# Rattus norvegicus Reep6 (Receptor expression-enhancing protein 6)

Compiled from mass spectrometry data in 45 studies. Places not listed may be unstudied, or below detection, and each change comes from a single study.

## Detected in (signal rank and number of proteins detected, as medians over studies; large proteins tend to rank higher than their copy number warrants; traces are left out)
• cultured neuronal cells: #450 of 6300 (1 study)
• testis: #510 of 3000 (4 studies, 300 to 890)
• Sertoli cells: #700 of 4400 (1 study)
• blood: #390 of 1400 (1 study)
• retina: #250 of 520 (2 studies, 160 to 340)
• liver: #640 of 3100 (12 studies, middle half 420 to 1000)
• primary hepatocytes: #550 of 2200 (1 study)
• spermatocytes: #960 of 4300 (1 study)
• spinal cord: #1200 of 6700 (2 studies, 110 to 2300)
• liver microtissues: #470 of 880 (1 study)
• INS-1 832/13 cells: #930 of 3200 (1 study)
• spermatids: #1200 of 4200 (1 study)
• heart: #1300 of 4200 (5 studies, 740 to 4500)
• INS-1E cells: #1600 of 6300 (2 studies, 1400 to 1900)
• INS-1 cells: #1900 of 5000 (1 study)
• brain: #1500 of 2800 (2 studies, 1200 to 1800)
• PC12 cells: #1900 of 3700 (2 studies, 1800 to 1900)
• glomerulus: #2700 of 6200 (1 study)
• frontal cortex: #2800 of 5800 (2 studies, 1100 to 4500)
• kidney: #2700 of 5400 (2 studies, 1900 to 3500)
• medial amygdala: #2500 of 4500 (1 study)
• heart primordium: #3200 of 7200 (1 study)
• left ventricle: #2900 of 5400 (1 study)
• primitive heart tube: #3300 of 7100 (1 study)
• left atrium: #3600 of 5600 (1 study)
• right ventricle: #3700 of 5300 (1 study)
• right atrium: #3900 of 5700 (1 study)
• kidney tubules: #4100 of 5900 (1 study)
• hippocampus: #5600 of 8900 (2 studies, 5200 to 6000)

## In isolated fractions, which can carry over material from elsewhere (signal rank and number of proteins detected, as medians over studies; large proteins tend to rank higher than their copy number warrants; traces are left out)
• liver, microsomes: #340 of 5400 (1 study)
• brain, synaptic vesicles: #290 of 3200 (1 study)
• INS-1E cells, membranes: #1300 of 9300 (1 study)

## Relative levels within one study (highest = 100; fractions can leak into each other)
• liver 100, testis 50, heart 28, brain 9, down to spleen 3
• testis 100
• fractions of INS-1E cells: membranes 100, whole 68, nucleus 11, cytoplasm 4

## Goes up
• bile acid diet (1% w/w, 10 days) vs control diet — colonic epithelial cells isolated from male Wistar Munich rats — 1.3-fold (n=5)
• ZSF1 obese HFpEF vs WKY control — liver of rats — 1.7-fold (n=5)
• Tbx18 transduction vs GFP transduction — neonatal rat ventricular myocytes in culture — 1.5-fold (n=5)

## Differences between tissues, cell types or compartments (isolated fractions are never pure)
• cytoplasm vs total lysate — Rattus norvegicus INS-1E cells — 22-fold lower (n=3)
• nucleus vs total lysate — Rattus norvegicus INS-1E cells — 5.7-fold lower (n=3)
• liver vs brain — Rattus norvegicus — 10-fold higher (n=8, technical repeats)